**Neurospora crassa NCU00366 Eukaryotic translation initiation factor 5 [Q7RYU2]**

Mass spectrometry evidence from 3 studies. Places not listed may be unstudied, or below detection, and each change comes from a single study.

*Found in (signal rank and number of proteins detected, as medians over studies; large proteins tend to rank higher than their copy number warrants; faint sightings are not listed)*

- conidia: no. 360 of 3600 (1 study)
- cultured cells: no. 440 of 3200 (2 studies, 420 to 460)
- mycelium: no. 480 of 3600 (1 study)